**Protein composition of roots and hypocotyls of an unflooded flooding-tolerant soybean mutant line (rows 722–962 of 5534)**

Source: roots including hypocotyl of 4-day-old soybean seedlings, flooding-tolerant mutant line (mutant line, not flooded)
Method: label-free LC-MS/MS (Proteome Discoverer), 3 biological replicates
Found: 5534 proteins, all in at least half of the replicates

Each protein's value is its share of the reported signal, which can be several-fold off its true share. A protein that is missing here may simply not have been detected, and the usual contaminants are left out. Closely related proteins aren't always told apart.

Glutathione S-transferase (GSTU41): 0.025%; 2-isopropylmalate synthase (LOC100788955): 0.025%; Abhydrolase_3 domain-containing protein (GLYMA_01G239600): 0.025%; 40S ribosomal protein S16 (LOC100816874): 0.025%; Importin subunit alpha (LOC100789135): 0.025%; Glycosyltransferase (LOC100787483): 0.024%; Eukaryotic translation initiation factor 3 subunit G (LOC100776807): 0.024%; Formylglycinamide ribonucleotide amidotransferase (GLYMA_18G036300): 0.024%; CBS domain-containing protein (C6T3K4): 0.024%; Stress-response A/B barrel domain-containing protein (LOC100795145): 0.024%; DHO_dh domain-containing protein (LOC100818990): 0.024%; 40S ribosomal protein S23 (C6SXT4): 0.024%; Phytocyanin domain-containing protein (LOC100499869): 0.024%; Importin N-terminal domain-containing protein (LOC100785130): 0.024%.
UDP-glucose 6-dehydrogenase (LOC100810907): 0.024%; Lectin_legB domain-containing protein (GLYMA_02G156800): 0.024%; Peptidase_M24 domain-containing protein (LOC100787986): 0.024%; Metal-dependent protein hydrolase (LOC100800706): 0.024%; Chalcone-flavonone isomerase family protein (GLYMA_20G241600): 0.024%; Protein transport protein Sec24-like (LOC100791083): 0.024%; Eukaryotic translation initiation factor 3 subunit I (LOC100819486): 0.024%; Pyruvate decarboxylase (LOC100789053): 0.024%; Aquaporin PIP2-6 (PIP2-6): 0.024%; Uncharacterized protein (LOC100778677): 0.024%; Eukaryotic translation initiation factor 3 subunit M (LOC100811263): 0.024%; HP domain-containing protein (LOC100808499): 0.024%; Uncharacterized protein (PIP1-10): 0.024%; Peptidyl-prolyl cis-trans isomerase (CYP24): 0.024%.
Galactokinase (LOC100803230): 0.024%; AP-2 complex subunit alpha (LOC100793930): 0.024%; Cinnamate-4-hydroxylase (C4H): 0.023%; 2-hydroxyacyl-CoA lyase (LOC100778257): 0.023%; Cytochrome P450 monooxygenase CYP83E8 (CYP83E8): 0.023%; Isovaleryl-CoA dehydrogenase, mitochondrial (LOC100784046): 0.023%; Seed maturation protein PM30 (PM30): 0.023%; SKP1-like protein (C6SVG3): 0.023%; Lipoxygenase (LOX9): 0.023%; Matrix metalloproteinase (Slti114): 0.023%; Folate gamma-glutamyl hydrolase (LOC100796947): 0.023%; Succinate-semialdehyde dehydrogenase (ALDH5F2): 0.023%; Tubulin beta chain (LOC100784236): 0.023%; UDP-arabinopyranose mutase (GLYMA_02G120900): 0.023%.
KOW domain-containing protein (LOC100788996): 0.023%; 40S ribosomal protein S6 (C6TEU3): 0.023%; mitochondrial processing peptidase (LOC100811552): 0.023%; 60S ribosomal protein L34 (C6SXQ8): 0.023%; Leucine rich repeat protein (LOC100804739): 0.023%; L51_S25_CI-B8 domain-containing protein (LOC100499948): 0.023%; Malate dehydrogenase (LOC100814078): 0.023%; Transmembrane protein 214-A (LOC100777797): 0.023%; 40S ribosomal protein SA (GLYMA_15G267100): 0.023%; Plug_translocon domain-containing protein (LOC100795147): 0.023%; Ribosomal protein (LOC100305550): 0.023%; RRM domain-containing protein (LOC100801562): 0.023%; Ubiquitin receptor RAD23 (LOC100809066): 0.023%; NADH dehydrogenase subunit 9 (nad9): 0.023%.
(1->3)-beta-glucan endohydrolase (100801599): 0.023%; Phosphoinositide phospholipase C (LOC547864): 0.023%; Osmotin-like protein (LOC100818233): 0.023%; UDP-N-acetylglucosamine pyrophosphorylase (LOC100798881): 0.022%; ADP/ATP translocase (LOC100802974): 0.022%; 40S ribosomal protein S7 (GLYMA_19G049200): 0.022%; Beta-galactosidase (LOC100818098): 0.022%; Importin N-terminal domain-containing protein (GLYMA_18G282800): 0.022%; VWFA domain-containing protein (GLYMA_11G078100): 0.022%; dihydrolipoyl dehydrogenase (GLYMA_07G241600): 0.022%; Ribosomal_L18e/L15P domain-containing protein (LOC100798197): 0.022%; 3-hydroxyisobutyryl-CoA hydrolase (LOC100815230): 0.022%; Coatomer subunit epsilon (COPE1): 0.022%; Uncharacterized protein (LOC100776683): 0.022%.
ATP phosphoribosyltransferase (GLYMA_03G176400): 0.022%; 40S ribosomal protein S24 (GLYMA_20G228100): 0.022%; Tau class glutathione S-transferase (GSTU60): 0.022%; MI domain-containing protein (GLYMA_17G126700): 0.022%; Acetyltransferase component of pyruvate dehydrogenase complex (LOC100804938): 0.022%; ABC transporter E family member 2 (LOC100797423): 0.022%; Alkaline/neutral invertase (LOC100781129): 0.022%; Photosystem II CP47 reaction center protein (psbB): 0.022%; Carbohydrate-binding-like fold protein (LOC100815384): 0.022%; 3-oxoacyl-[acyl-carrier-protein] reductase (LOC100809809): 0.022%; V-type proton ATPase subunit (LOC100780773): 0.022%; Chlorophyll a-b binding protein, chloroplastic (CAB3): 0.022%; Threonyl-tRNA synthetase (LOC100812652): 0.022%; Tau class glutathione S-transferase (GSTU28): 0.022%.
16 kDa subunit of oxygen evolving system of photosystem II (GLYMA_07G112000): 0.022%; Thioredoxin domain-containing protein (GLYMA_13G180400): 0.022%; Eukaryotic translation initiation factor 3 subunit D (LOC100799613): 0.022%; Succinate dehydrogenase [ubiquinone] iron-sulfur subunit, mitochondrial (LOC100815377): 0.022%; Usp domain-containing protein (GLYMA_12G146100): 0.022%; RRM domain-containing protein (LOC100806292): 0.022%; Pyrophosphate--fructose 6-phosphate 1-phosphotransferase subunit beta (LOC100797925): 0.022%; ABC transporter domain-containing protein (LOC100777295): 0.022%; Uncharacterized protein (GLYMA_06G080100): 0.022%; Aminotran_1_2 domain-containing protein (GLYMA_16G013900): 0.021%; NADH:ubiquinone reductase (non-electrogenic) (LOC100809915): 0.021%; Glutaredoxin domain-containing protein (LOC100305517): 0.021%; Dihydroxyacid dehydratase (D2DKF0): 0.021%; Maturation protein pPM32 (GLYMA_13G237700): 0.021%.
Chlorophyll a-b binding protein, chloroplastic (LOC100789786): 0.021%; Glutaminyl-tRNA synthetase (LOC100812875): 0.021%; Proteasome subunit beta (C6TBS6): 0.021%; Cupin_2 domain-containing protein (LOC100800098): 0.021%; Glycosyltransferase (LOC100816053): 0.021%; Phosphopyruvate hydratase (LOC100803925): 0.021%; EF1Bgamma class glutathione S-transferase (EF1Bgamma3): 0.021%; Uncharacterized protein (LOC100790707): 0.021%; Uricase (GLYMA_20G072400): 0.021%; Transmembrane 9 superfamily member (LOC100805158): 0.021%; Methyltransferase (LOC102669038): 0.021%; NAD(P)H dehydrogenase (quinone) (LOC100805113): 0.021%; Aspartic proteinase (LOC100776327): 0.021%; Carboxypeptidase (LOC100796815): 0.021%.
Inorganic diphosphatase (LOC100798544): 0.021%; Phosphatidylethanolamine-binding protein (LOC100798067): 0.021%; Methylcrotonoyl-CoA carboxylase subunit alpha, mitochondrial (GLYMA_02G145300): 0.021%; Actin (GLYMA_15G050200): 0.021%; Protein disulfide-isomerase (C6TAX0): 0.021%; Lipoxygenase (GLYMA_07G006700): 0.021%; Importin subunit alpha (LOC100780020): 0.021%; Caffeoyl-CoA O-methyltransferase (C6TJP5): 0.021%; 60S ribosomal protein L32-1 (LOC100802667): 0.021%; Iso_dh domain-containing protein (LOC100778831): 0.021%; Citrulline--aspartate ligase (LOC100499845): 0.021%; 60S ribosomal protein L22-2 (C6TBY4): 0.021%; Alpha-MPP (LOC100810990): 0.02%; Photosystem I reaction center subunit III (LOC100807732): 0.02%.
Cytochrome b5 heme-binding domain-containing protein (LOC100791779): 0.02%; MPN domain-containing protein (LOC100804026): 0.02%; caffeate O-methyltransferase (LOC100780100): 0.02%; Methenyltetrahydrofolate cyclohydrolase (LOC100783652): 0.02%; Methyltransferase (LOC100799841): 0.02%; Uncharacterized protein (LOC100787024): 0.02%; Prohibitin (LOC100777248): 0.02%; ATPase_AAA_core domain-containing protein (GLYMA_14G067000): 0.02%; CN hydrolase domain-containing protein (LOC100817195): 0.02%; Transaldolase (LOC100811673): 0.02%; Phospho-2-dehydro-3-deoxyheptonate aldolase (LOC100797019): 0.02%; Transmembrane 9 superfamily member (LOC100788693): 0.02%; Uncharacterized protein (C6TAZ2): 0.02%; Enoyl-[acyl-carrier-protein] reductase [NADH], chloroplastic (LOC100785606): 0.02%.
CRAL-TRIO domain-containing protein (LOC100786707): 0.02%; PKS_ER domain-containing protein (LOC100788619): 0.02%; C2 domain-containing protein (LOC100794002): 0.02%; Phosphoenolpyruvate carboxylase (LOC100807407): 0.02%; Aldo_ket_red domain-containing protein (LOC100781137): 0.02%; Ricin B lectin domain-containing protein (GLYMA_19G109000): 0.02%; Uncharacterized protein (LOC100526984): 0.02%; S4 RNA-binding domain-containing protein (LOC100790098): 0.02%; Isocitrate dehydrogenase (LOC100781465): 0.02%; Glutamine amidotransferase type-2 domain-containing protein (GLYMA_19G130800): 0.02%; Aldo_ket_red domain-containing protein (LOC100799703): 0.02%; Isoleucyl-tRNA synthetase (LOC100809292): 0.02%; 60S ribosomal protein L3 (GLYMA_20G168100): 0.02%; UBA domain-containing protein (LOC100779464): 0.02%.
3-isopropylmalate dehydratase (GLYMA_17G256100): 0.02%; HP domain-containing protein (LOC100787208): 0.02%; Dolichyl-diphosphooligosaccharide--protein glycosyltransferase subunit 2 (LOC100806815): 0.02%; Photosystem II D2 protein (psbD): 0.02%; Ribosomal protein L30 ferredoxin-like fold domain-containing protein (GLYMA_15G167400): 0.02%; SOR_SNZ domain-containing protein (LOC100816306): 0.02%; Abhydrolase_3 domain-containing protein (C6TJ08): 0.02%; Stress-response A/B barrel domain-containing protein (GLYMA_13G318600): 0.02%; PMEI domain-containing protein (LOC100812251): 0.02%; Thioredoxin reductase (LOC100786086): 0.02%; Ribosomal protein L35A (LOC100305958): 0.02%; 3-hydroxy-3-methylglutaryl coenzyme A synthase (GLYMA_11G027000): 0.02%; Germin-like protein (GLYMA_07G038800): 0.02%; Chlorophyll a-b binding protein, chloroplastic (C6TEX2): 0.02%.
Peptidase_S9 domain-containing protein (LOC100803600): 0.02%; Xaa-Pro aminopeptidase (LOC100803268): 0.02%; Tyrosyl-tRNA synthetase (LOC100806939): 0.019%; Methyltransferase (Q43445): 0.019%; Ribosomal protein L35A (LOC100800463): 0.019%; PRISE-like Rossmann-fold domain-containing protein (LOC100813467): 0.019%; galactinol--sucrose galactosyltransferase (LOC102663960): 0.019%; Maintenance of Photosystem II under High light 2 C-terminal domain-containing protein (C6TC21): 0.019%; Succinate dehydrogenase subunit 6, mitochondrial (LOC100777981): 0.019%; Cysteinyl-tRNA synthetase (LOC100812332): 0.019%; Uncharacterized protein (LOC100805016): 0.019%; Fructose-bisphosphate aldolase (LOC100527532): 0.019%; Phospholipase D (LOC100794849): 0.019%; Cell division cycle protein 48 homolog (LOC100806067): 0.019%.
GH18 domain-containing protein (LOC100776347): 0.019%; 1-deoxy-D-xylulose-5-phosphate reductoisomerase (LOC100784845): 0.019%; DUF538 domain-containing protein (LOC100780285): 0.019%; ADP/ATP translocase (LOC100819556): 0.019%; GrpE protein homolog (LOC100812682): 0.019%; Glucose-1-phosphate adenylyltransferase (LOC100789920): 0.019%; WPP domain-containing protein (LOC100795339): 0.019%; Amidohydro-rel domain-containing protein (LOC100797867): 0.019%; Uncharacterized protein (C6TBU4): 0.019%; Protein kinase domain-containing protein (LOC100818955): 0.019%; Glyceraldehyde-3-phosphate dehydrogenase (LOC100783902): 0.018%; ABC-type xenobiotic transporter (LOC100795004): 0.018%; Inosine-5'-monophosphate dehydrogenase (GLYMA_15G263100): 0.018%; Beta-ketoacyl-[acyl-carrier-protein] synthase I (LOC548028): 0.018%.
Uncharacterized protein (GLYMA_14G005500): 0.018%; 26S proteasome non-ATPase regulatory subunit 1 homolog (LOC100790425): 0.018%; 50S ribosomal protein L12, chloroplastic (GLYMA_11G099300): 0.018%; Terpene cyclase/mutase family member (LOC548054): 0.018%; Aspartic proteinase (LOC547993): 0.018%; Imidazole glycerol phosphate synthase hisHF (LOC100500353): 0.018%; Ribosomal_S17_N domain-containing protein (RPS11): 0.018%; ATP synthase subunit 9, mitochondrial (atp9): 0.018%; NADH dehydrogenase [ubiquinone] 1 alpha subcomplex subunit 12 (LOC100500489): 0.018%; DUF3700 domain-containing protein (C6T0A8): 0.018%; 60S ribosomal protein L37a (LOC100499850): 0.018%; D-3-phosphoglycerate dehydrogenase (LOC100808771): 0.018%; ML domain-containing protein (LOC100500058): 0.018%; Inositol-3-phosphate synthase (MIPS2): 0.018%.
Subtilisin-like protease (LOC100817537): 0.018%; Uridine kinase (LOC100792258): 0.018%; Tonoplast intrinsic protein (LOC100527338): 0.018%; Assimilatory sulfite reductase (ferredoxin) (GLYMA_11G093200): 0.018%; Isocitrate lyase (GLYMA_18G299700): 0.018%; Enoyl reductase (ER) domain-containing protein (LOC100500200): 0.018%; Glycine cleavage system H protein (GLYMA_20G019600): 0.018%; NADH-cytochrome b5 reductase (GLYMA_19G119000): 0.018%; Coatomer subunit delta (LOC100785260): 0.018%; E1 ubiquitin-activating enzyme (LOC100799433): 0.018%; NADH-u_ox-rdase domain-containing protein (LOC100306111): 0.017%; Cytochrome b-c1 complex subunit Rieske, mitochondrial (LOC100806917): 0.017%; Pyrophosphate--fructose 6-phosphate 1-phosphotransferase subunit beta (LOC100782857): 0.017%; Ras-related protein Rab11C (LOC100799021): 0.017%.
Plasma membrane-associated cation-binding protein 1 (C6TBS7): 0.017%; Serine/threonine-protein phosphatase (LOC100782279): 0.017%; Heat shock 70 kDa protein, mitochondrial (LOC100796791): 0.017%; Glycosyltransferase (LOC100818173): 0.017%; Microtubule-associated protein MAP65-1a (GLYMA_14G018300): 0.017%; NmrA domain-containing protein (LOC100786578): 0.017%; Diphosphomevalonate decarboxylase (LOC100800990): 0.017%; Peroxidase (GLYMA_09G023000): 0.017%; glucomannan 4-beta-mannosyltransferase (LOC100791645): 0.017%; Peroxidase (LOC100817030): 0.017%; Ribonuclease (LOC100809534): 0.017%; TPR_REGION domain-containing protein (LOC100816488): 0.017%; Stress-response A/B barrel domain-containing protein (C6SXE9): 0.017%; Phosphoglucomutase (alpha-D-glucose-1,6-bisphosphate-dependent) (LOC100780166): 0.017%.
Glucose-1-phosphate adenylyltransferase (LOC100790187): 0.017%; Plastocyanin (LOC100499708): 0.017%; Glucose-6-phosphate isomerase (GLYMA_04G032600): 0.017%.